CLC-B, Chloride channel protein CLC-b in Arabidopsis thaliana [P92942]

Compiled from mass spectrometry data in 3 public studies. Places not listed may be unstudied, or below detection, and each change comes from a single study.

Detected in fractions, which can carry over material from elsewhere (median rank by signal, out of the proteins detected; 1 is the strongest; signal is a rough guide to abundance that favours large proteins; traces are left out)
• root, plasma membrane | no. 970 of 4800 (1 study)

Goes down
• roots of 11-day-old Arabidopsis thaliana seedlings | 10 mM KNO3 vs 1 mM KNO3, in Col-0 wild type | 1.6-fold (n=4)
• roots of 11-day-old Arabidopsis thaliana seedlings | 10 mM KNO3 vs 1 mM KNO3, in anac mutant | 1.7-fold (n=3)

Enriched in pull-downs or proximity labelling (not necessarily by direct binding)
• streptavidin pull-downs from roots of Arabidopsis thaliana seedlings fed biotin | CASP1-TurboID vs cytosolic TurboID | quantified only in CASP1-TurboID (n=3)
• streptavidin pull-downs from roots of Arabidopsis thaliana seedlings fed biotin | CASP1-TurboID vs plasma membrane TurboID (SYP122) | quantified only in CASP1-TurboID (n=3)